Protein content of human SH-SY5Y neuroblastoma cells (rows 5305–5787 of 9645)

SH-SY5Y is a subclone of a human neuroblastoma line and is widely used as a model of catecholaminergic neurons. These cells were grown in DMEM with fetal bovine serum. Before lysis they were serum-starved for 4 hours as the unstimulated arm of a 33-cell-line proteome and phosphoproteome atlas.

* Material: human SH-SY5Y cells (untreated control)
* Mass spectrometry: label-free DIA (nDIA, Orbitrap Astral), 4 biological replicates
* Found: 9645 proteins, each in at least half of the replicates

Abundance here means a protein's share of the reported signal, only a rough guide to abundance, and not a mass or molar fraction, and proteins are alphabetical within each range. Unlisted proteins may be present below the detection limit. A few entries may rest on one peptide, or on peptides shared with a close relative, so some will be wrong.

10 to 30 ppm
gene,protein name
ACBD7,Acyl-CoA-binding domain-containing protein 7
ACSL6,Long-chain-fatty-acid--CoA ligase 6
ACSS2,"Acetyl-coenzyme A synthetase, cytoplasmic"
ACTL6B,Actin-like protein 6B
ACTR5,Actin-related protein 5
ACYP2,Acylphosphatase-2
ADAM12,Disintegrin and metalloproteinase domain-containing protein 12
ADAM29,Disintegrin and metalloproteinase domain-containing protein 29
AHDC1,Transcription factor Gibbin
AIF1L,Allograft inflammatory factor 1-like
AKAP8L,A-kinase anchor protein 8-like
ALK,ALK tyrosine kinase receptor
ALKBH2,DNA oxidative demethylase ALKBH2
ALKBH7,"Alpha-ketoglutarate-dependent dioxygenase alkB homolog 7, mitochondrial"
ANAPC10,Anaphase-promoting complex subunit 10
ANKRD1,Ankyrin repeat domain-containing protein 1
ANKRD40,Ankyrin repeat domain-containing protein 40
ANKRD52,Serine/threonine-protein phosphatase 6 regulatory ankyrin repeat subunit C
AP4M1,AP-4 complex subunit mu-1
ARL10,ADP-ribosylation factor-like protein 10
ARLN,Sarcoplasmic/endoplasmic reticulum calcium ATPase regulator ARLN
ARSB,Arylsulfatase B
ASH1L,Histone-lysine N-methyltransferase ASH1L
ASMTL,Probable bifunctional dTTP/UTP pyrophosphatase/methyltransferase protein
ATF7IP,Activating transcription factor 7-interacting protein 1
ATN1,Atrophin-1
ATP6V0D2,V-type proton ATPase subunit d 2
ATR,Serine/threonine-protein kinase ATR
B4GAT1,"Beta-1,4-glucuronyltransferase 1"
BBLN,Bublin coiled-coil protein
BBX,HMG box transcription factor BBX
BCAR1,Breast cancer anti-estrogen resistance protein 1
BCAS3,BCAS3 microtubule associated cell migration factor
BCHE,Cholinesterase
BCL2L12,Bcl-2-like protein 12
BDH1,"D-beta-hydroxybutyrate dehydrogenase, mitochondrial"
BEND3,BEN domain-containing protein 3
BLTP3A,Bridge-like lipid transfer protein family member 3A
BOD1,Biorientation of chromosomes in cell division protein 1
BOLA3,BolA-like protein 3
BPHL,Serine hydrolase BPHL
BRAF,Serine/threonine-protein kinase B-raf
BUD31,Protein BUD31 homolog
C11orf96,Uncharacterized protein C11orf96
C18orf32,UPF0729 protein C18orf32
C19orf47,Uncharacterized protein C19orf47
C19orf53,Leydig cell tumor 10 kDa protein homolog
C3orf38,Uncharacterized protein C3orf38
CAMK1,Calcium/calmodulin-dependent protein kinase type 1
CAPN5,Calpain-5
CARMIL1,F-actin-uncapping protein LRRC16A
CARS2,"Probable cysteine--tRNA ligase, mitochondrial"
CASC3,Protein CASC3
CC2D2A,Coiled-coil and C2 domain-containing protein 2A
CCDC174,Coiled-coil domain-containing protein 174
CCDC90B,"Coiled-coil domain-containing protein 90B, mitochondrial"
CCNH,Cyclin-H
CD320,CD320 antigen
CDC42EP3,Cdc42 effector protein 3
CDH11,Cadherin-11
CDK5RAP1,Mitochondrial tRNA methylthiotransferase CDK5RAP1
CDKN2AIPNL,CDKN2AIP N-terminal-like protein
CDS2,Phosphatidate cytidylyltransferase 2
CEL,Bile salt-activated lipase
CENPH,Centromere protein H
CENPQ,Centromere protein Q
CENPU,Centromere protein U
CEP135,Centrosomal protein of 135 kDa
CEP192,Centrosomal protein of 192 kDa
CEP55,Centrosomal protein of 55 kDa
CGN,Cingulin
CHCHD4,Mitochondrial intermembrane space import and assembly protein 40
CHN1,N-chimaerin
CHPF,Chondroitin sulfate synthase 2
CHURC1,Protein Churchill
CIAO3,Cytosolic iron-sulfur assembly component 3
CLCN7,H(+)/Cl(-) exchange transporter 7
CLIP1,CAP-Gly domain-containing linker protein 1
CLK2,Dual specificity protein kinase CLK2
CLMN,Calmin
CLMP,CXADR-like membrane protein
CLN5,Bis(monoacylglycero)phosphate synthase CLN5
CLSPN,Claspin
CMIP,C-Maf-inducing protein
CNNM3,Metal transporter CNNM3
COA1,Cytochrome c oxidase assembly factor 1 homolog
COL4A2,Collagen alpha-2(IV) chain
COMMD1,COMM domain-containing protein 1
CRTC2,CREB-regulated transcription coactivator 2
CSNK1G3,Casein kinase I isoform gamma-3
CTU1,Cytoplasmic tRNA 2-thiolation protein 1
CYB561D2,Transmembrane reductase CYB561D2
CYB5R4,Cytochrome b5 reductase 4
CYGB,Cytoglobin
DCAF10,DDB1- and CUL4-associated factor 10
DCHS1,Protocadherin-16
DCP1B,mRNA-decapping enzyme 1B
DDHD1,Phospholipase DDHD1
DDHD2,Triacylglycerol hydrolase DDHD2
DDX19B,ATP-dependent RNA helicase DDX19B
DENND1A,DENN domain-containing protein 1A
DESI1,Desumoylating isopeptidase 1
DIAPH3,Protein diaphanous homolog 3
DLX5,Homeobox protein DLX-5
DMD,Dystrophin
DMXL1,DmX-like protein 1
DMXL2,DmX-like protein 2
DNAJC1,DnaJ homolog subfamily C member 1
DNAJC16,DnaJ homolog subfamily C member 16
DNTTIP1,Deoxynucleotidyltransferase terminal-interacting protein 1
DOCK4,Dedicator of cytokinesis protein 4
DOCK9,Dedicator of cytokinesis protein 9
DROSHA,Ribonuclease 3
DUSP19,Dual specificity protein phosphatase 19
DVL3,Segment polarity protein dishevelled homolog DVL-3
DXO,Decapping and exoribonuclease protein
DYRK1A,Dual specificity tyrosine-phosphorylation-regulated kinase 1A
E2F4,Transcription factor E2F4
E2F5,Transcription factor E2F5
EBAG9,Receptor-binding cancer antigen expressed on SiSo cells
EDEM3,ER degradation-enhancing alpha-mannosidase-like protein 3
EEF1AKMT2,EEF1A lysine methyltransferase 2
EFR3A,Protein EFR3 homolog A
EFS,Embryonal Fyn-associated substrate
EIF2AK4,eIF-2-alpha kinase GCN2
EIF2D,Eukaryotic translation initiation factor 2D
EIF4ENIF1,Eukaryotic translation initiation factor 4E transporter
EMC10,ER membrane protein complex subunit 10
EMC6,ER membrane protein complex subunit 6
EP300,Histone acetyltransferase p300
EPB41L1,Band 4.1-like protein 1
EPHB1,Ephrin type-B receptor 1
EPHB2,Ephrin type-B receptor 2
ERCC6,DNA excision repair protein ERCC-6
ERF,ETS domain-containing transcription factor ERF
ERO1B,ERO1-like protein beta
ESS2,Splicing factor ESS-2 homolog
EZH2,Histone-lysine N-methyltransferase EZH2
FAIM,Fas apoptotic inhibitory molecule 1
FAM114A1,Protein NOXP20
FAM118B,Protein FAM118B
FAM120B,Constitutive coactivator of peroxisome proliferator-activated receptor gamma
FAM133A,Protein FAM133A
FAM169A,Soluble lamin-associated protein of 75 kDa
FAM210B,"Protein FAM210B, mitochondrial"
FAM76B,Protein FAM76B
FARS2,"Phenylalanine--tRNA ligase, mitochondrial"
FBXO45,F-box/SPRY domain-containing protein 1
FDX1,"Adrenodoxin, mitochondrial"
FEV,Protein FEV
FHL3,Four and a half LIM domains protein 3
FLVCR1,Choline/ethanolamine transporter FLVCR1
FPGS,"Folylpolyglutamate synthase, mitochondrial"
FUT8,"Alpha-(1,6)-fucosyltransferase"
GAB2,GRB2-associated-binding protein 2
GDAP1L1,Ganglioside-induced differentiation-associated protein 1-like 1
GDPD1,Lysophospholipase D GDPD1
GEMIN8,Gem-associated protein 8
GIPC3,PDZ domain-containing protein GIPC3
GKAP1,G kinase-anchoring protein 1
GMEB2,Glucocorticoid modulatory element-binding protein 2
GMIP,GEM-interacting protein
GNG10,Guanine nucleotide-binding protein G(I)/G(S)/G(O) subunit gamma-10
GNG2,Guanine nucleotide-binding protein G(I)/G(S)/G(O) subunit gamma-2
GORASP1,Golgi reassembly-stacking protein 1
GPATCH11,G patch domain-containing protein 11
GPS2,G protein pathway suppressor 2
GRAMD1A,Protein Aster-A
GRAMD4,GRAM domain-containing protein 4
GRPEL2,"GrpE protein homolog 2, mitochondrial"
GTPBP2,GTP-binding protein 2
GTPBP3,"5-taurinomethyluridine-[tRNA] synthase subunit GTPB3, mitochondrial"
GTPBP6,Putative GTP-binding protein 6
GTSE1,G2 and S phase-expressed protein 1
HAUS1,HAUS augmin-like complex subunit 1
HAUS3,HAUS augmin-like complex subunit 3
HERC5,E3 ISG15--protein ligase HERC5
HID1,Protein HID1
HIRIP3,HIRA-interacting protein 3
HLCS,Biotin--protein ligase
HMCES,Abasic site processing protein HMCES
HMGXB4,HMG domain-containing protein 4
HOMER1,Homer protein homolog 1
HOOK1,Protein Hook homolog 1
HSD17B7,3-keto-steroid reductase/17-beta-hydroxysteroid dehydrogenase 7
HSPA12B,Heat shock 70 kDa protein 12B
ICA1,Islet cell autoantigen 1
IFI30,Gamma-interferon-inducible lysosomal thiol reductase
IFRD1,Interferon-related developmental regulator 1
IFRD2,Interferon-related developmental regulator 2
IFT56,Intraflagellar transport protein 56
IFT81,Intraflagellar transport protein 81 homolog
IGF1R,Insulin-like growth factor 1 receptor
IP6K1,Inositol hexakisphosphate kinase 1
IRS2,Insulin receptor substrate 2
ISG20L2,Interferon-stimulated 20 kDa exonuclease-like 2
ISL1,Insulin gene enhancer protein ISL-1
ITGA7,Integrin alpha-7
ITM2C,Integral membrane protein 2C
JAGN1,Protein jagunal homolog 1
JAK2,Tyrosine-protein kinase JAK2
JMJD1C,Probable JmjC domain-containing histone demethylation protein 2C
KANK2,KN motif and ankyrin repeat domain-containing protein 2
KATNB1,Katanin p80 WD40 repeat-containing subunit B1
KBTBD7,Kelch repeat and BTB domain-containing protein 7
KCTD5,BTB/POZ domain-containing protein KCTD5
KDM5C,Lysine-specific demethylase 5C
KIAA2013,Uncharacterized protein KIAA2013
KIF1C,Kinesin-like protein KIF1C
KLF16,Krueppel-like factor 16
KLHDC4,Kelch domain-containing protein 4
KMT2D,Histone-lysine N-methyltransferase 2D
KNL1,Outer kinetochore KNL1 complex subunit KNL1
KRT10,"Keratin, type I cytoskeletal 10"
L3MBTL2,Lethal(3)malignant brain tumor-like protein 2
LENG1,Leukocyte receptor cluster member 1
LGALS8,Galectin-8
LHPP,Phospholysine phosphohistidine inorganic pyrophosphate phosphatase
LIN9,Protein lin-9 homolog
LRCH1,Leucine-rich repeat and calponin homology domain-containing protein 1
LRRC1,Leucine-rich repeat-containing protein 1
LRRC8C,Volume-regulated anion channel subunit LRRC8C
LYRM2,LYR motif-containing protein 2
MAD2L2,Mitotic spindle assembly checkpoint protein MAD2B
MADD,MAP kinase-activating death domain protein
MAGI3,"Membrane-associated guanylate kinase, WW and PDZ domain-containing protein 3"
MALT1,Mucosa-associated lymphoid tissue lymphoma translocation protein 1
MAP1A,Microtubule-associated protein 1A
MAP3K1,Mitogen-activated protein kinase kinase kinase 1
MAP7D2,MAP7 domain-containing protein 2
MAPK9,Mitogen-activated protein kinase 9
MARVELD1,MARVEL domain-containing protein 1
MAST2,Microtubule-associated serine/threonine-protein kinase 2
MASTL,Serine/threonine-protein kinase greatwall
MCAT,"Malonyl-CoA-acyl carrier protein transacylase, mitochondrial"
MCL1,Induced myeloid leukemia cell differentiation protein Mcl-1
MCRS1,Microspherule protein 1
MDK,Midkine
ME3,"NADP-dependent malic enzyme, mitochondrial"
MED10,Mediator of RNA polymerase II transcription subunit 10
MED28,Mediator of RNA polymerase II transcription subunit 28
MEF2D,Myocyte-specific enhancer factor 2D
METTL17,"Ribosome assembly protein METTL17, mitochondrial"
MGMT,Methylated-DNA--protein-cysteine methyltransferase
MIA2,Melanoma inhibitory activity protein 2
MLKL,Mixed lineage kinase domain-like protein
MMADHC,Cobalamin trafficking protein CblD
MND1,Meiotic nuclear division protein 1 homolog
MOB1A,MOB kinase activator 1A
MRGBP,MRG/MORF4L-binding protein
MRPL51,Large ribosomal subunit protein mL51
MTARC2,Mitochondrial amidoxime reducing component 2
MTERF3,"Transcription termination factor 3, mitochondrial"
MTERF4,"Transcription termination factor 4, mitochondrial"
MTX3,Metaxin-3
NAB2,NGFI-A-binding protein 2
NBR1,Next to BRCA1 gene 1 protein
NCOA7,Nuclear receptor coactivator 7
NDRG1,Protein NDRG1
NDUFAF5,"Arginine-hydroxylase NDUFAF5, mitochondrial"
NDUFV3,"NADH dehydrogenase [ubiquinone] flavoprotein 3, mitochondrial"
NEBL,Nebulette
NHEJ1,Non-homologous end-joining factor 1
NHERF2,Na(+)/H(+) exchange regulatory cofactor NHE-RF2
NKAP,NF-kappa-B-activating protein
NKTR,NK-tumor recognition protein
NME2P1,Putative nucleoside diphosphate kinase
NOVA2,RNA-binding protein Nova-2
NRBF2,Nuclear receptor-binding factor 2
ORC1,Origin recognition complex subunit 1
OSBPL2,Oxysterol-binding protein-related protein 2
OXNAD1,Oxidoreductase NAD-binding domain-containing protein 1
PACC1,Proton-activated chloride channel
PALM2AKAP2,PALM2-AKAP2 fusion protein
PALS1,Protein PALS1
PANX1,Pannexin-1
PARS2,"Probable proline--tRNA ligase, mitochondrial"
PCGF1,Polycomb group RING finger protein 1
PCNT,Pericentrin
PDK3,"[Pyruvate dehydrogenase (acetyl-transferring)] kinase isozyme 3, mitochondrial"
PDPK2P,Putative 3-phosphoinositide-dependent protein kinase 2
PDZD8,PDZ domain-containing protein 8
PFKFB2,"6-phosphofructo-2-kinase/fructose-2,6-bisphosphatase 2"
PHKA1,"Phosphorylase b kinase regulatory subunit alpha, skeletal muscle isoform"
PI4KB,Phosphatidylinositol 4-kinase beta
PIBF1,Progesterone-induced-blocking factor 1
PIGG,"GPI ethanolamine phosphate transferase 2, catalytic subunit"
PIK3CA,"Phosphatidylinositol 4,5-bisphosphate 3-kinase catalytic subunit alpha isoform"
PIK3R1,Phosphatidylinositol 3-kinase regulatory subunit alpha
PIK3R2,Phosphatidylinositol 3-kinase regulatory subunit beta
PIP4P1,"Type 1 phosphatidylinositol 4,5-bisphosphate 4-phosphatase"
PIP5K1A,Phosphatidylinositol 4-phosphate 5-kinase type-1 alpha
PLA2G15,Lysosomal phospholipase A and acyltransferase
PLCB1,"1-phosphatidylinositol 4,5-bisphosphate phosphodiesterase beta-1"
PLEKHA5,Pleckstrin homology domain-containing family A member 5
PLEKHG3,Pleckstrin homology domain-containing family G member 3
PLGRKT,Plasminogen receptor (KT)
PLIN2,Perilipin-2
PNISR,Arginine/serine-rich protein PNISR
PNMA1,Paraneoplastic antigen Ma1
PNMA2,Paraneoplastic antigen Ma2
PNMA3,Paraneoplastic antigen Ma3
PNPLA7,Patatin-like phospholipase domain-containing protein 7
PODXL2,Podocalyxin-like protein 2
POGK,Pogo transposable element with KRAB domain
POLG,DNA polymerase subunit gamma-1
POLR2K,"DNA-directed RNA polymerases I, II, and III subunit RPABC4"
POMP,Proteasome maturation protein
PPP1R12C,Protein phosphatase 1 regulatory subunit 12C
PPP1R13L,RelA-associated inhibitor
PPP1R21,Protein phosphatase 1 regulatory subunit 21
PPP3CC,Serine/threonine-protein phosphatase 2B catalytic subunit gamma isoform
PRKAG2,5'-AMP-activated protein kinase subunit gamma-2
PRKCE,Protein kinase C epsilon type
PRSS12,Neurotrypsin
PSMC3IP,Homologous-pairing protein 2 homolog
PTEN,"Phosphatidylinositol 3,4,5-trisphosphate 3-phosphatase and dual-specificity protein phosphatase PTEN"
PTPRA,Receptor-type tyrosine-protein phosphatase alpha
PTPRD,Receptor-type tyrosine-protein phosphatase delta
PTPRF,Receptor-type tyrosine-protein phosphatase F
PTPRS,Receptor-type tyrosine-protein phosphatase S
PUS10,tRNA pseudouridine synthase Pus10
PUS3,tRNA pseudouridine(38/39) synthase
QSOX1,Sulfhydryl oxidase 1
RAB1C,Putative Ras-related protein Rab-1C
RAB39A,Ras-related protein Rab-39A
RABEPK,Rab9 effector protein with kelch motifs
RAC3,Ras-related C3 botulinum toxin substrate 3
RANGRF,Ran guanine nucleotide release factor
RAPGEF1,Rap guanine nucleotide exchange factor 1
RAPGEF6,Rap guanine nucleotide exchange factor 6
RASA2,Ras GTPase-activating protein 2
RAVER2,Ribonucleoprotein PTB-binding 2
RB1CC1,RB1-inducible coiled-coil protein 1
RBCK1,RanBP-type and C3HC4-type zinc finger-containing protein 1
RBM45,RNA-binding protein 45
RBSN,Rabenosyn-5
RCCD1,RCC1 domain-containing protein 1
REC8,Meiotic recombination protein REC8 homolog
RECQL4,ATP-dependent DNA helicase Q4
RFX3,Transcription factor RFX3
RFX5,DNA-binding protein RFX5
RGS10,Regulator of G-protein signaling 10
RICTOR,Rapamycin-insensitive companion of mTOR
RIMBP2,RIMS-binding protein 2
RINT1,RAD50-interacting protein 1
RMDN2,Regulator of microtubule dynamics protein 2
RMI1,RecQ-mediated genome instability protein 1
RNF123,E3 ubiquitin-protein ligase RNF123
RNF126,E3 ubiquitin-protein ligase RNF126
RNF14,E3 ubiquitin-protein ligase RNF14
RNF220,E3 ubiquitin-protein ligase RNF220
RPH3A,Rabphilin-3A
RPS6KA2,Ribosomal protein S6 kinase alpha-2
RRAS2,Ras-related protein R-Ras2
RRN3,RNA polymerase I-specific transcription initiation factor RRN3
RUFY2,RUN and FYVE domain-containing protein 2
RXRA,Retinoic acid receptor RXR-alpha
SCARB1,Scavenger receptor class B member 1
SCG2,Secretogranin-2
SDR39U1,Epimerase family protein SDR39U1
SELENOF,Selenoprotein F
SENP1,Sentrin-specific protease 1
SEPTIN3,Neuronal-specific septin-3
SEPTIN4,Septin-4
SFMBT1,Scm-like with four MBT domains protein 1
SH3BP4,SH3 domain-binding protein 4
SH3KBP1,SH3 domain-containing kinase-binding protein 1
SH3PXD2A,SH3 and PX domain-containing protein 2A
SIK3,Serine/threonine-protein kinase SIK3
SIKE1,Suppressor of IKBKE 1
SIPA1,Signal-induced proliferation-associated protein 1
SIRT5,"NAD-dependent protein deacylase sirtuin-5, mitochondrial"
SIRT6,NAD-dependent protein deacylase sirtuin-6
SLC25A29,Mitochondrial basic amino acids transporter
SLC25A32,Solute carrier family 25 member 32
SLC2A2,"Solute carrier family 2, facilitated glucose transporter member 2"
SLC35E1,Solute carrier family 35 member E1
SLC4A2,Anion exchange protein 2
SLC67A1,Solute carrier family 67 member A1
SMAD5,Mothers against decapentaplegic homolog 5
SMG7,Nonsense-mediated mRNA decay factor SMG7
SORL1,Sortilin-related receptor
SOX11,Transcription factor SOX-11
SPECC1,Cytospin-B
SPG7,Mitochondrial inner membrane m-AAA protease component paraplegin
SPICE1,Spindle and centriole-associated protein 1
SPINDOC,Spindlin interactor and repressor of chromatin-binding protein
SPRY4,Protein sprouty homolog 4
SPRYD7,SPRY domain-containing protein 7
SSH3,Protein phosphatase Slingshot homolog 3
STK4,Serine/threonine-protein kinase 4
STOM,Stomatin
STX18,Syntaxin-18
STXBP4,Syntaxin-binding protein 4
STXBP5,Syntaxin-binding protein 5
SUMF1,Formylglycine-generating enzyme
SUOX,"Sulfite oxidase, mitochondrial"
SYNE3,Nesprin-3
SYNGR3,Synaptogyrin-3
SYP,Synaptophysin
TACC2,Transforming acidic coiled-coil-containing protein 2
TAF1L,Transcription initiation factor TFIID subunit 1-like
TAF4,Transcription initiation factor TFIID subunit 4
TAF8,Transcription initiation factor TFIID subunit 8
TAF9B,Transcription initiation factor TFIID subunit 9B
TATDN3,Deoxyribonuclease TATDN3
TBCK,TBC domain-containing protein kinase-like protein
TCF20,Transcription factor 20
TCF3,Transcription factor E2-alpha
TDRD3,Tudor domain-containing protein 3
TECPR1,Tectonin beta-propeller repeat-containing protein 1
TEX2,Testis-expressed protein 2
TEX261,Protein TEX261
TGFB1I1,Transforming growth factor beta-1-induced transcript 1 protein
THAP12,52 kDa repressor of the inhibitor of the protein kinase
THTPA,Thiamine-triphosphatase
TIFA,TRAF-interacting protein with FHA domain-containing protein A
TIMM29,Mitochondrial import inner membrane translocase subunit Tim29
TM2D3,TM2 domain-containing protein 3
TM7SF2,Delta(14)-sterol reductase TM7SF2
TMBIM6,Bax inhibitor 1
TMEM131,Transmembrane protein 131
TMEM256,Transmembrane protein 256
TMEM35A,Novel acetylcholine receptor chaperone
TMEM50A,Transmembrane protein 50A
TMLHE,"Trimethyllysine dioxygenase, mitochondrial"
TNFRSF10B,Tumor necrosis factor receptor superfamily member 10B
TOM1L2,TOM1-like protein 2
TOR3A,Torsin-3A
TP53I11,Tumor protein p53-inducible protein 11
TPD52L1,Tumor protein D53
TRAPPC10,Trafficking protein particle complex subunit 10
TRIM16,Tripartite motif-containing protein 16
TRIM4,E3 ubiquitin-protein ligase TRIM4
TRIM65,E3 ubiquitin-protein ligase TRIM65
TRIM72,Tripartite motif-containing protein 72
TRIOBP,TRIO and F-actin-binding protein
TSEN15,tRNA-splicing endonuclease subunit Sen15
TTC38,Tetratricopeptide repeat protein 38
TTF2,Transcription termination factor 2
TUBAL3,Tubulin alpha chain-like 3
TUBB8,Tubulin beta-8 chain
TUBGCP6,Gamma-tubulin complex component 6
TUT1,Speckle targeted PIP5K1A-regulated poly(A) polymerase
TXNDC15,Thioredoxin domain-containing protein 15
UBE2J1,Ubiquitin-conjugating enzyme E2 J1
UBN2,Ubinuclein-2
UNC5C,Netrin receptor UNC5C
UQCC3,Ubiquinol-cytochrome-c reductase complex assembly factor 3
USP1,Ubiquitin carboxyl-terminal hydrolase 1
USP16,Ubiquitin carboxyl-terminal hydrolase 16
USP6NL,USP6 N-terminal-like protein
VANGL2,Vang-like protein 2
VPS8,Vacuolar protein sorting-associated protein 8 homolog
VRK3,Serine/threonine-protein kinase VRK3
VTI1A,Vesicle transport through interaction with t-SNAREs homolog 1A
WRAP53,Telomerase Cajal body protein 1
WRN,Bifunctional 3'-5' exonuclease/ATP-dependent helicase WRN
WWP1,NEDD4-like E3 ubiquitin-protein ligase WWP1
XPA,DNA repair protein complementing XP-A cells
XRCC3,DNA repair protein XRCC3
YOD1,Ubiquitin thioesterase OTU1
ZCRB1,Zinc finger CCHC-type and RNA-binding motif-containing protein 1
ZDHHC6,Palmitoyltransferase ZDHHC6
ZEB1,Zinc finger E-box-binding homeobox 1
ZFY,Zinc finger Y-chromosomal protein
ZFYVE16,Zinc finger FYVE domain-containing protein 16
ZGPAT,Zinc finger CCCH-type with G patch domain-containing protein
ZIM2,Zinc finger imprinted 2
ZKSCAN1,Zinc finger protein with KRAB and SCAN domains 1
ZKSCAN8,Zinc finger protein with KRAB and SCAN domains 8
ZMAT5,Zinc finger matrin-type protein 5
ZMIZ1,Zinc finger MIZ domain-containing protein 1
ZNF107,Zinc finger protein 107
ZNF217,Zinc finger protein 217
ZNF428,Zinc finger protein 428
ZNF444,Zinc finger protein 444
ZNF462,Zinc finger protein 462
ZNF516,Zinc finger protein 516
ZNF618,Zinc finger protein 618
ZNF644,Zinc finger protein 644
ZSCAN25,Zinc finger and SCAN domain-containing protein 25